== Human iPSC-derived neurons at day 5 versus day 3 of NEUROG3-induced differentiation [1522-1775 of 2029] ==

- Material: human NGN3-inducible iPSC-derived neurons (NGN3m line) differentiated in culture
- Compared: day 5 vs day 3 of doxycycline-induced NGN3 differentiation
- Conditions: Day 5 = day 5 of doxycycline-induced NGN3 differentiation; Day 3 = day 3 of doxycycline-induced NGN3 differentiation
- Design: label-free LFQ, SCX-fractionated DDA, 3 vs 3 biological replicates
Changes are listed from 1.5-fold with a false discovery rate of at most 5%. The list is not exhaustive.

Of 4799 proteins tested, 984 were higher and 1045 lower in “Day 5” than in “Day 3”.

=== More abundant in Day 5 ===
Actin, alpha cardiac muscle 1 (ACTC1/ACTA2/ACTG2) [P68032]: 1.7x, 3/3 agree, q=0.003; Cytochrome b-c1 complex subunit 2, mitochondrial (UQCRC2) [P22695]: 1.7x, 3/3 agree, q=0.003; Carnitine O-palmitoyltransferase 2, mitochondrial (CPT2) [P23786]: 1.7x, 3/3 agree, q=0.001; Type 1 phosphatidylinositol 4,5-bisphosphate 4-phosphatase (PIP4P1) [Q86T03]: 1.7x, 3/3 agree, q=0.01; Myotubularin-related protein 9 (MTMR9) [Q96QG7]: 1.7x, 3/3 agree, q=0.002; Thiosulfate sulfurtransferase (TST) [Q16762]: 1.7x, 3/3 agree, q=0.001; Beta-2-syntrophin (SNTB2) [Q13425]: 1.7x, 3/3 agree, q=0.01; G-protein-signaling modulator 1 (GPSM1) [Q86YR5]: 1.7x, 3/3 agree, q=0.01; Histone acetyltransferase KAT6A (KAT6A) [Q92794]: 1.7x, 3/3 agree, q=0.005; Ephrin type-B receptor 2 (EPHB2) [P29323]: 1.7x, 3/3 agree, q=0.002; RNA-binding protein MEX3A (MEX3A) [A1L020]: 1.7x, 3/3 agree, q=0.002; Tripartite motif-containing protein 3 (TRIM3) [O75382]: 1.7x, 3/3 agree, q=0.001; Smad nuclear-interacting protein 1 (SNIP1) [Q8TAD8]: 1.7x, 3/3 agree, q=0.002; Translocation protein SEC63 homolog (SEC63) [Q9UGP8]: 1.7x, 3/3 agree, q=0.0004; Cytochrome c oxidase subunit 6C (COX6C) [P09669]: 1.7x, 3/3 agree, q=0.002.
Malate dehydrogenase, mitochondrial (MDH2) [P40926]: 1.7x, 3/3 agree, q=0.0004; STE20-like serine/threonine-protein kinase (SLK) [Q9H2G2]: 1.7x, 3/3 agree, q=0.0005; Presequence protease, mitochondrial (PITRM1) [Q5JRX3]: 1.7x, 3/3 agree, q=0.0003; ATP synthase peripheral stalk subunit d, mitochondrial (ATP5PD) [O75947]: 1.7x, 3/3 agree, q=0.0001; Paired amphipathic helix protein Sin3b (SIN3B) [O75182]: 1.7x, 3/3 agree, q=0.003; Serine hydroxymethyltransferase, mitochondrial (SHMT2) [P34897]: 1.7x, 3/3 agree, q=0.0005; Zinc finger FYVE domain-containing protein 1 (ZFYVE1) [Q9HBF4]: 1.7x, 3/3 agree, q=0.02; Peripheral plasma membrane protein CASK (CASK) [O14936]: 1.7x, 3/3 agree, q=0.0008; Citramalyl-CoA lyase, mitochondrial (CLYBL) [Q8N0X4]: 1.7x, 3/3 agree, q=0.01; Probable rRNA-processing protein EBP2 (EBNA1BP2) [Q99848]: 1.7x, 3/3 agree, q=0.0005; Non-selective voltage-gated ion channel VDAC1 (VDAC1) [P21796]: 1.7x, 3/3 agree, q=0.0001; Enoyl-CoA hydratase, mitochondrial (ECHS1) [P30084]: 1.7x, 3/3 agree, q=0.0002; Putative GTP-binding protein 6 (GTPBP6) [O43824]: 1.7x, 3/3 agree, q=0.003; Alpha-ketoglutarate dehydrogenase component 4 (KGD4) [P82909]: 1.7x, 3/3 agree, q=0.003; Elongation factor 1-alpha 2 (EEF1A2) [Q05639]: 1.7x, 3/3 agree, q=0.007.
Cytoplasmic dynein 1 intermediate chain 2 (DYNC1I2) [Q13409]: 1.7x, 3/3 agree, q=0.0005; Mitogen-activated protein kinase kinase kinase kinase 4 (MAP4K4) [O95819]: 1.7x, 3/3 agree, q=0.0001; Septin-6 (SEPTIN6) [Q14141]: 1.7x, 3/3 agree, q=0.0005; Complexin-1 (CPLX1) [O14810]: 1.7x, 3/3 agree, q=0.004; Cytochrome c oxidase subunit 7A2-like, mitochondrial (COX7A2L) [O14548]: 1.7x, 3/3 agree, q=0.006; Citrate synthase, mitochondrial (CS) [O75390]: 1.7x, 3/3 agree, q=0.0003; Phosphatidylinositol 3,4,5-trisphosphate-dependent Rac exchanger 1 protein (PREX1) [Q8TCU6]: 1.7x, 3/3 agree, q=0.001; EH domain-binding protein 1 (EHBP1) [Q8NDI1]: 1.7x, 3/3 agree, q=0.03; Small ribosomal subunit protein mS27 (MRPS27) [Q92552]: 1.7x, 3/3 agree, q=0.002; Fumarate hydratase, mitochondrial (FH) [P07954]: 1.7x, 3/3 agree, q=0.0004; AT-rich interactive domain-containing protein 1B (ARID1B) [Q8NFD5]: 1.7x, 3/3 agree, q=0.001; Heterogeneous nuclear ribonucleoprotein U-like protein 2 (HNRNPUL2) [Q1KMD3]: 1.7x, 3/3 agree, q=0.0002; Dedicator of cytokinesis protein 7 (DOCK7) [Q96N67]: 1.7x, 3/3 agree, q=0.001; Gamma-enolase (ENO2) [P09104]: 1.7x, 3/3 agree, q=0.002; Large ribosomal subunit protein mL48 (MRPL48) [Q96GC5]: 1.7x, 3/3 agree, q=0.01.
Large ribosomal subunit protein bL27m (MRPL27) [Q9P0M9]: 1.7x, 3/3 agree, q=0.02; Vesicle-trafficking protein SEC22b (SEC22B) [O75396]: 1.7x, 3/3 agree, q=0.0001; Dihydrolipoyllysine-residue acetyltransferase component of pyruvate dehydrogenase complex, mitochondrial (DLAT) [P10515]: 1.7x, 3/3 agree, q=0.0005; Calcium-transporting ATPase type 2C member 1 (ATP2C1) [P98194]: 1.7x, 3/3 agree, q=0.002; Pyruvate carboxylase, mitochondrial (PC) [P11498]: 1.7x, 3/3 agree, q=0.0002; FAD-dependent oxidoreductase domain-containing protein 1 (FOXRED1) [Q96CU9]: 1.7x, 3/3 agree, q=0.002; Trafficking protein particle complex subunit 4 (TRAPPC4) [Q9Y296]: 1.7x, 3/3 agree, q=0.04; Mitochondrial proton/calcium exchanger protein (LETM1) [O95202]: 1.7x, 3/3 agree, q=0.0004; Large ribosomal subunit protein mL49 (MRPL49) [Q13405]: 1.7x, 3/3 agree, q=0.001; Transformer-2 protein homolog alpha (TRA2A) [Q13595]: 1.7x, 3/3 agree, q=0.0002; Histidine--tRNA ligase, mitochondrial (HARS2) [P49590]: 1.7x, 3/3 agree, q=0.001; Phosphatidylinositol 5-phosphate 4-kinase type-2 beta (PIP4K2B) [P78356]: 1.7x, 3/3 agree, q=0.005; Lamin-B1 (LMNB1) [P20700]: 1.7x, 3/3 agree, q=0.0002; Ras-related protein Rab-2A (RAB2A) [P61019]: 1.7x, 3/3 agree, q=0.0002; Glycine--tRNA ligase (GARS1) [P41250]: 1.7x, 3/3 agree, q=0.0002.
Dynactin subunit 1 (DCTN1) [Q14203]: 1.7x, 3/3 agree, q=0.0003; 3-phosphoinositide-dependent protein kinase 1 (PDPK1/PDPK2P) [O15530]: 1.7x, 3/3 agree, q=0.002; Very long-chain specific acyl-CoA dehydrogenase, mitochondrial (ACADVL) [P49748]: 1.7x, 3/3 agree, q=0.0003; Exocyst complex component 3 (EXOC3) [O60645]: 1.7x, 3/3 agree, q=0.002; Dyslexia-associated protein KIAA0319-like protein (KIAA0319L) [Q8IZA0]: 1.7x, 3/3 agree, q=0.007; Polyadenylate-binding protein 2 (PABPN1) [Q86U42]: 1.6x, 3/3 agree, q=0.002; WD repeat and FYVE domain-containing protein 3 (WDFY3) [Q8IZQ1]: 1.6x, 3/3 agree, q=0.008; 7-dehydrocholesterol reductase (DHCR7) [Q9UBM7]: 1.6x, 3/3 agree, q=0.001; Dihydrolipoyl dehydrogenase, mitochondrial (DLD) [P09622]: 1.6x, 3/3 agree, q=0.0002; Calpain-5 (CAPN5) [O15484]: 1.6x, 3/3 agree, q=0.005; Tryptophan--tRNA ligase, mitochondrial (WARS2) [Q9UGM6]: 1.6x, 3/3 agree, q=0.006; Centromere protein C (CENPC) [Q03188]: 1.6x, 3/3 agree, q=0.001; Cytoplasmic dynein 1 heavy chain 1 (DYNC1H1) [Q14204]: 1.6x, 3/3 agree, q=0.0003; RAB5C, member RAS oncogene family (RAB5C) [F8VVK3]: 1.6x, 3/3 agree, q=0.02; Polycomb group RING finger protein 1 (PCGF1) [Q9BSM1]: 1.6x, 2/2 agree, q=0.03.
ATP synthase F(1) complex subunit gamma, mitochondrial (ATP5F1C) [P36542]: 1.6x, 3/3 agree, q=0.0003; Calcium/calmodulin-dependent protein kinase kinase 1 (CAMKK1) [Q8N5S9]: 1.6x, 2/2 agree, q=0.05; Surfeit locus protein 6 (SURF6) [O75683]: 1.6x, 3/3 agree, q=0.03; PHD finger protein 21A (PHF21A) [Q96BD5]: 1.6x, 3/3 agree, q=0.003; Ral GTPase-activating protein subunit alpha-1 (RALGAPA1) [Q6GYQ0]: 1.6x, 3/3 agree, q=0.03; SWI/SNF-related matrix-associated actin-dependent regulator of chromatin subfamily B member 1 (SMARCB1) [Q12824]: 1.6x, 3/3 agree, q=0.0003; Coronin-2B (CORO2B) [Q9UQ03]: 1.6x, 3/3 agree, q=0.003; Lysine-specific demethylase 2B (KDM2B) [Q8NHM5]: 1.6x, 3/3 agree, q=0.009; Periodic tryptophan protein 1 homolog (PWP1) [Q13610]: 1.6x, 3/3 agree, q=0.001; BLOC-1-related complex subunit 7 (BORCS7) [Q96B45]: 1.6x, 3/3 agree, q=0.03; Mammalian ependymin-related protein 1 (EPDR1) [Q9UM22]: 1.6x, 3/3 agree, q=0.05; NADH dehydrogenase [ubiquinone] 1 alpha subcomplex subunit 6 (NDUFA6) [P56556]: 1.6x, 3/3 agree, q=0.002; Dynactin subunit 3 (DCTN3) [O75935]: 1.6x, 3/3 agree, q=0.002; FERM domain-containing protein 4A (FRMD4A) [Q9P2Q2]: 1.6x, 2/2 agree, q=0.04; Golgin subfamily A member 2 (GOLGA2) [Q08379]: 1.6x, 3/3 agree, q=0.007.
NF-kappa-B inhibitor-interacting Ras-like protein 2 (NKIRAS2) [Q9NYR9]: 1.6x, 2/2 agree, q=0.03; Cyclin-dependent kinase 5 (CDK5) [Q00535]: 1.6x, 3/3 agree, q=0.006; Glycogen synthase kinase-3 beta (GSK3B) [P49841]: 1.6x, 3/3 agree, q=0.0006; Calcineurin subunit B type 1 (PPP3R1) [P63098]: 1.6x, 3/3 agree, q=0.008; TP53-binding protein 1 (TP53BP1) [Q12888]: 1.6x, 3/3 agree, q=0.0003; Probable arginine--tRNA ligase, mitochondrial (RARS2) [Q5T160]: 1.6x, 3/3 agree, q=0.006; DNA-directed RNA polymerase, mitochondrial (POLRMT) [O00411]: 1.6x, 3/3 agree, q=0.02; Palmitoyl-protein thioesterase ABHD10, mitochondrial (ABHD10) [Q9NUJ1]: 1.6x, 3/3 agree, q=0.002; N-chimaerin (CHN1) [P15882]: 1.6x, 3/3 agree, q=0.02; Small ribosomal subunit protein mS39 (PTCD3) [Q96EY7]: 1.6x, 3/3 agree, q=0.002; Large ribosomal subunit protein bL28m (MRPL28) [Q13084]: 1.6x, 3/3 agree, q=0.0009; Protein argonaute-2 (AGO2) [Q9UKV8]: 1.6x, 3/3 agree, q=0.04; Inositol hexakisphosphate and diphosphoinositol-pentakisphosphate kinase 2 (PPIP5K2) [O43314]: 1.6x, 3/3 agree, q=0.009; H/ACA ribonucleoprotein complex subunit 1 (GAR1) [Q9NY12]: 1.6x, 3/3 agree, q=0.0004; BTB/POZ domain-containing protein KCTD8 (KCTD8) [Q6ZWB6]: 1.6x, 2/2 agree, q=0.05.
Transmembrane emp24 domain-containing protein 5 (TMED5) [Q9Y3A6]: 1.6x, 3/3 agree, q=0.007; ADP-ribose glycohydrolase MACROD1 (MACROD1) [Q9BQ69]: 1.6x, 3/3 agree, q=0.03; Core histone macro-H2A.2 (MACROH2A2) [Q9P0M6]: 1.6x, 3/3 agree, q=0.0007; Transformer-2 protein homolog beta (TRA2B) [P62995]: 1.6x, 3/3 agree, q=0.0008; Kinesin-like protein KIF1A (KIF1A) [Q12756]: 1.6x, 3/3 agree, q=0.0008; Cell division control protein 42 homolog (CDC42) [P60953]: 1.6x, 3/3 agree, q=0.005; Corrinoid adenosyltransferase MMAB (MMAB) [Q96EY8]: 1.6x, 3/3 agree, q=0.002; NADH dehydrogenase [ubiquinone] iron-sulfur protein 4, mitochondrial (NDUFS4) [O43181]: 1.6x, 3/3 agree, q=0.0006; Endoplasmic reticulum transmembrane helix translocase (ATP13A1) [Q9HD20]: 1.6x, 3/3 agree, q=0.0008; Large ribosomal subunit protein mL41 (MRPL41) [Q8IXM3]: 1.6x, 3/3 agree, q=0.005; Myristoylated alanine-rich C-kinase substrate (MARCKS) [P29966]: 1.6x, 3/3 agree, q=0.005; Serine/threonine-protein phosphatase PP1-beta catalytic subunit (PPP1CB) [P62140]: 1.6x, 3/3 agree, q=0.0009; Lysosomal alpha-mannosidase (MAN2B1) [O00754]: 1.6x, 3/3 agree, q=0.02; Cytochrome c oxidase subunit NDUFA4 (NDUFA4) [O00483]: 1.6x, 3/3 agree, q=0.007; Microtubule-associated protein RP/EB family member 2 (MAPRE2) [Q15555]: 1.6x, 3/3 agree, q=0.002.
Ragulator complex protein LAMTOR5 (LAMTOR5) [O43504]: 1.6x, 3/3 agree, q=0.03; NAD-dependent malic enzyme, mitochondrial (ME2) [P23368]: 1.6x, 3/3 agree, q=0.0005; Saccharopine dehydrogenase-like oxidoreductase (SCCPDH) [Q8NBX0]: 1.6x, 3/3 agree, q=0.004; ATP synthase F(0) complex subunit e, mitochondrial (ATP5ME) [P56385]: 1.6x, 3/3 agree, q=0.001; NADH dehydrogenase [ubiquinone] iron-sulfur protein 7, mitochondrial (NDUFS7) [O75251]: 1.6x, 3/3 agree, q=0.003; Coronin (CORO7-PAM16) [A0A0A6YYL4]: 1.6x, 3/3 agree, q=0.0008; Branched-chain-amino-acid aminotransferase, mitochondrial (BCAT2) [O15382]: 1.6x, 3/3 agree, q=0.04.

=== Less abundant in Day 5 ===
Heat shock 70 kDa protein 14 (HSPA14) [Q0VDF9]: 1.7x, 3/3 agree, q=0.0004; STING ER exit protein (STEEP1) [Q9H5V9]: 1.7x, 2/2 agree, q=0.01; Cytoglobin (CYGB) [Q8WWM9]: 1.7x, 3/3 agree, q=0.001; Phenylalanine--tRNA ligase beta subunit (FARSB) [Q9NSD9]: 1.7x, 3/3 agree, q=0.0002; BolA-like protein 2 (BOLA2) [Q9H3K6]: 1.7x, 3/3 agree, q=0.001; Actin-related protein 8 (ACTR8) [Q9H981]: 1.7x, 2/2 agree, q=0.02; Cell division cycle protein 27 homolog (CDC27) [P30260]: 1.7x, 3/3 agree, q=0.0009; Protein phosphatase 1 regulatory subunit 14B (PPP1R14B) [Q96C90]: 1.7x, 3/3 agree, q=0.003; Cullin-2 (CUL2) [Q13617]: 1.7x, 3/3 agree, q=0.005; N(6)-adenosine-methyltransferase non-catalytic subunit METTL14 (METTL14) [Q9HCE5]: 1.7x, 3/3 agree, q=0.02; p21-activated protein kinase-interacting protein 1 (PAK1IP1) [Q9NWT1]: 1.7x, 3/3 agree, q=0.002; Eukaryotic translation initiation factor 3 subunit M (EIF3M) [Q7L2H7]: 1.7x, 3/3 agree, q=0.0001; LIM and SH3 domain protein 1 (LASP1) [Q14847]: 1.7x, 3/3 agree, q=0.004; TBC1 domain family member 15 (TBC1D15) [Q8TC07]: 1.7x, 3/3 agree, q=0.002; Synaptosomal-associated protein 29 (SNAP29) [O95721]: 1.7x, 3/3 agree, q=0.001; E3 ubiquitin-protein ligase ARIH2 (ARIH2) [O95376]: 1.7x, 3/3 agree, q=0.02; DNA-directed RNA polymerases I, II, and III subunit RPABC5 (POLR2L) [P62875]: 1.7x, 3/3 agree, q=0.007; N-acetylneuraminate-9-phosphate synthase (NANS) [Q9NR45]: 1.7x, 3/3 agree, q=0.0003.
Large ribosomal subunit protein eL38 (RPL38) [P63173]: 1.7x, 3/3 agree, q=0.001; Nuclear transport factor 2 (NUTF2) [P61970]: 1.7x, 3/3 agree, q=0.003; Chromosome transmission fidelity protein 18 homolog (CHTF18) [Q8WVB6]: 1.7x, 2/2 agree, q=0.02; Glia maturation factor beta (GMFB) [P60983]: 1.7x, 3/3 agree, q=0.002; Lipoma-preferred partner (LPP) [Q93052]: 1.7x, 3/3 agree, q=0.007; Replication protein A 70 kDa DNA-binding subunit (RPA1) [P27694]: 1.7x, 3/3 agree, q=0.0003; Adenylosuccinate lyase (ADSL) [P30566]: 1.7x, 3/3 agree, q=0.001; Peptidyl-prolyl cis-trans isomerase A (PPIA) [P62937]: 1.7x, 3/3 agree, q=0.0006; BRCA1-A complex subunit RAP80 (UIMC1) [Q96RL1]: 1.7x, 2/2 agree, q=0.02; D-dopachrome decarboxylase (DDT/DDTL) [P30046]: 1.7x, 3/3 agree, q=0.0009; Translation initiation factor eIF2 assembly protein (CDC123) [O75794]: 1.7x, 3/3 agree, q=0.003; Hsc70-interacting protein (ST13/ST13P4/ST13P5) [P50502]: 1.7x, 3/3 agree, q=0.0003; SWI/SNF-related matrix-associated actin-dependent regulator of chromatin subfamily E member 1-related (HMG20B) [Q9P0W2]: 1.7x, 2/2 agree, q=0.02; Malignant T-cell-amplified sequence 1 (MCTS1) [Q9ULC4]: 1.7x, 3/3 agree, q=0.0005; C->U-editing enzyme APOBEC-2 (APOBEC2) [Q9Y235]: 1.7x, 3/3 agree, q=0.01; Wings apart-like protein homolog (WAPL) [Q7Z5K2]: 1.7x, 3/3 agree, q=0.005; DNA polymerase delta subunit 2 (POLD2) [P49005]: 1.7x, 3/3 agree, q=0.004; UV excision repair protein RAD23 homolog B (RAD23B) [P54727]: 1.7x, 3/3 agree, q=0.0008.
Sex comb on midleg-like protein 2 (SCML2) [Q9UQR0]: 1.7x, 3/3 agree, q=0.0005; Methylated-DNA--protein-cysteine methyltransferase (MGMT) [P16455]: 1.7x, 3/3 agree, q=0.0006; Elongation factor 1-beta (EEF1B2) [P24534]: 1.7x, 3/3 agree, q=0.0001; Methionine adenosyltransferase 2 subunit beta (MAT2B) [Q9NZL9]: 1.7x, 3/3 agree, q=0.0008; Coatomer subunit gamma-2 (COPG2) [Q9UBF2]: 1.7x, 3/3 agree, q=0.0005; BTB/POZ domain-containing protein KCTD15 (KCTD15) [Q96SI1]: 1.7x, 3/3 agree, q=0.01; Glyoxalase domain-containing protein 4 (GLOD4) [Q9HC38]: 1.7x, 3/3 agree, q=0.0003; Proteasome subunit beta type-6 (PSMB6) [P28072]: 1.7x, 3/3 agree, q=0.0003; Translationally-controlled tumor protein (TPT1) [P13693]: 1.7x, 3/3 agree, q=0.0004; COP9 signalosome complex subunit 6 (COPS6) [Q7L5N1]: 1.7x, 3/3 agree, q=0.0007; Proteasome subunit alpha type-5 (PSMA5) [P28066]: 1.7x, 3/3 agree, q=0.002; E3 ubiquitin-protein ligase listerin (LTN1) [O94822]: 1.7x, 3/3 agree, q=0.004; Replication factor C subunit 4 (RFC4) [P35249]: 1.7x, 3/3 agree, q=0.001; S-adenosylmethionine synthase isoform type-2 (MAT2A) [P31153]: 1.7x, 3/3 agree, q=0.0006; Adenosine kinase (ADK) [P55263]: 1.7x, 3/3 agree, q=0.003; Ubiquitin-like protein ISG15 (ISG15) [P05161]: 1.7x, 3/3 agree, q=0.0004; Triosephosphate isomerase (TPI1) [P60174]: 1.6x, 3/3 agree, q=0.0001; Phosphoglycerate mutase 1 (PGAM1) [P18669]: 1.6x, 3/3 agree, q=0.002.
Zinc finger protein ZPR1 (ZPR1) [O75312]: 1.6x, 3/3 agree, q=0.0008; Replication factor C subunit 1 (RFC1) [P35251]: 1.6x, 3/3 agree, q=0.002; Ubiquitin-like FUBI-ribosomal protein eS30 fusion protein (FAU) [P62861]: 1.6x, 3/3 agree, q=0.002; Isopentenyl-diphosphate Delta-isomerase 1 (IDI1) [Q13907]: 1.6x, 3/3 agree, q=0.001; Cytosolic arginine sensor for mTORC1 subunit 2 (CASTOR2) [A6NHX0]: 1.6x, 2/2 agree, q=0.04; Proteasome subunit beta type-2 (PSMB2) [P49721]: 1.6x, 3/3 agree, q=0.0003; Splicing factor C9orf78 (C9orf78) [Q9NZ63]: 1.6x, 3/3 agree, q=0.002; Kelch domain-containing protein 4 (KLHDC4) [Q8TBB5]: 1.6x, 2/2 agree, q=0.04; Double-strand break repair protein MRE11 (MRE11) [P49959]: 1.6x, 3/3 agree, q=0.0003; Protein arginine N-methyltransferase 3 (PRMT3) [O60678]: 1.6x, 3/3 agree, q=0.003; ATP-binding cassette sub-family E member 1 (ABCE1) [P61221]: 1.6x, 3/3 agree, q=0.0007; Tetratricopeptide repeat protein 1 (TTC1) [Q99614]: 1.6x, 3/3 agree, q=0.001; Histone chaperone ASF1A (ASF1A) [Q9Y294]: 1.6x, 3/3 agree, q=0.004; Switch-associated protein 70 (SWAP70) [Q9UH65]: 1.6x, 3/3 agree, q=0.002; Rho-associated protein kinase 2 (ROCK2) [O75116]: 1.6x, 3/3 agree, q=0.02; Polyadenylate-binding protein (PABPC1) [A0A7I2YQ88]: 1.6x, 3/3 agree, q=0.0002; Large ribosomal subunit protein uL1 (RPL10A) [P62906]: 1.6x, 3/3 agree, q=0.003; Talin-1 (TLN1) [Q9Y490]: 1.6x, 3/3 agree, q=0.0002.
Protein unc-45 homolog A (UNC45A) [Q9H3U1]: 1.6x, 3/3 agree, q=0.0009; Adenosine 5'-monophosphoramidase HINT1 (HINT1) [P49773]: 1.6x, 3/3 agree, q=0.01; DCN1-like protein 5 (DCUN1D5) [Q9BTE7]: 1.6x, 3/3 agree, q=0.002; CD9 antigen (CD9) [P21926]: 1.6x, 3/3 agree, q=0.001; Small ribosomal subunit protein eS25 (RPS25) [P62851]: 1.6x, 3/3 agree, q=0.006; Peptidyl-prolyl cis-trans isomerase FKBP5 (FKBP5) [Q13451]: 1.6x, 3/3 agree, q=0.005; Small ribosomal subunit protein uS9 (RPS16) [P62249]: 1.6x, 3/3 agree, q=0.0002; Serine/threonine-protein kinase VRK1 (VRK1) [Q99986]: 1.6x, 3/3 agree, q=0.0008; Serine-threonine kinase receptor-associated protein (STRAP) [Q9Y3F4]: 1.6x, 3/3 agree, q=0.002; 60S ribosomal export protein NMD3 (NMD3) [Q96D46]: 1.6x, 3/3 agree, q=0.002; Oxysterol-binding protein-related protein 11 (OSBPL11) [Q9BXB4]: 1.6x, 3/3 agree, q=0.006; Protein KTI12 homolog (KTI12) [Q96EK9]: 1.6x, 2/2 agree, q=0.02; Histone-binding protein RBBP7 (RBBP7) [Q16576]: 1.6x, 3/3 agree, q=0.01; Proteasome activator complex subunit 2 (PSME2) [Q9UL46]: 1.6x, 3/3 agree, q=0.003; Tripartite motif-containing protein 59 (TRIM59) [Q8IWR1]: 1.6x, 3/3 agree, q=0.02; Pre-mRNA cleavage complex 2 protein Pcf11 (PCF11) [O94913]: 1.6x, 3/3 agree, q=0.004; Protein phosphatase 1 regulatory subunit 12A (PPP1R12A) [O14974]: 1.6x, 3/3 agree, q=0.001; DNA repair protein RAD50 (RAD50) [Q92878]: 1.6x, 3/3 agree, q=0.0006.
Fructose-bisphosphate aldolase A (ALDOA) [P04075]: 1.6x, 3/3 agree, q=0.0003; Cystathionine beta-synthase (CBS) [P35520]: 1.6x, 3/3 agree, q=0.005; Pseudouridylate synthase 7 homolog (PUS7) [Q96PZ0]: 1.6x, 3/3 agree, q=0.002; Heat shock 70 kDa protein 4 (HSPA4) [P34932]: 1.6x, 3/3 agree, q=0.0002; G-patch domain and KOW motifs-containing protein (GPKOW) [Q92917]: 1.6x, 3/3 agree, q=0.002; Costars family protein ABRACL (ABRACL) [Q9P1F3]: 1.6x, 3/3 agree, q=0.02; Inorganic pyrophosphatase (PPA1) [Q15181]: 1.6x, 3/3 agree, q=0.0003; Guanine nucleotide-binding protein G(i) subunit alpha-3 (GNAI3) [P08754]: 1.6x, 3/3 agree, q=0.03; Peptidyl-prolyl cis-trans isomerase-like 1 (PPIL1) [Q9Y3C6]: 1.6x, 3/3 agree, q=0.01; Y-box-binding protein 1 (YBX1) [P67809]: 1.6x, 3/3 agree, q=0.001; Ubiquitin carboxyl-terminal hydrolase 11 (USP11) [P51784]: 1.6x, 3/3 agree, q=0.004; Ras GTPase-activating protein-binding protein 1 (G3BP1) [Q13283]: 1.6x, 3/3 agree, q=0.0003; Procollagen-lysine,2-oxoglutarate 5-dioxygenase 2 (PLOD2) [O00469]: 1.6x, 3/3 agree, q=0.001; Y-box-binding protein 3 (YBX3) [P16989]: 1.6x, 3/3 agree, q=0.002; Heat shock protein HSP 90-beta (HSP90AB1) [P08238]: 1.6x, 3/3 agree, q=0.0001; Protein S100-A11 (S100A11) [P31949]: 1.6x, 3/3 agree, q=0.002; Proteasome subunit alpha type-6 (PSMA6) [P60900]: 1.6x, 3/3 agree, q=0.0003; Importin-5 (IPO5) [O00410]: 1.6x, 3/3 agree, q=0.0003.
6-phosphogluconate dehydrogenase, decarboxylating (PGD) [P52209]: 1.6x, 3/3 agree, q=0.0002; Trafficking protein particle complex subunit 3 (TRAPPC3) [O43617]: 1.6x, 3/3 agree, q=0.003; Eukaryotic translation initiation factor 2D (EIF2D) [P41214]: 1.6x, 3/3 agree, q=0.01; L-lactate dehydrogenase B chain (LDHB) [P07195]: 1.6x, 3/3 agree, q=0.0009; COP9 signalosome complex subunit 2 (COPS2) [P61201]: 1.6x, 3/3 agree, q=0.001; Deubiquitinase OTUD6B (OTUD6B) [Q8N6M0]: 1.6x, 3/3 agree, q=0.009; EKC/KEOPS complex subunit GON7 (GON7) [Q9BXV9]: 1.6x, 2/2 agree, q=0.01; Large ribosomal subunit protein eL14 (RPL14) [P50914]: 1.6x, 3/3 agree, q=0.005; Small ribosomal subunit protein uS15 (RPS13) [P62277]: 1.6x, 3/3 agree, q=0.001; Coatomer subunit gamma-1 (COPG1) [Q9Y678]: 1.6x, 3/3 agree, q=0.001; E3 ubiquitin-protein ligase TRIM33 (TRIM33) [Q9UPN9]: 1.6x, 3/3 agree, q=0.004; IST1 homolog (IST1) [P53990]: 1.6x, 3/3 agree, q=0.0009; Elongation factor 1-delta (EEF1D) [E9PRY8]: 1.6x, 3/3 agree, q=0.0005; NHL repeat-containing protein 2 (NHLRC2) [Q8NBF2]: 1.6x, 3/3 agree, q=0.003; Acidic leucine-rich nuclear phosphoprotein 32 family member E (ANP32E) [Q9BTT0]: 1.6x, 3/3 agree, q=0.004; Ubiquitin carboxyl-terminal hydrolase isozyme L1 (UCHL1) [P09936]: 1.6x, 3/3 agree, q=0.0004; Protein TFG (TFG) [Q92734]: 1.6x, 3/3 agree, q=0.002; Early endosome antigen 1 (EEA1) [Q15075]: 1.6x, 3/3 agree, q=0.001.
DNA replication complex GINS protein SLD5 (GINS4) [Q9BRT9]: 1.6x, 2/2 agree, q=0.04.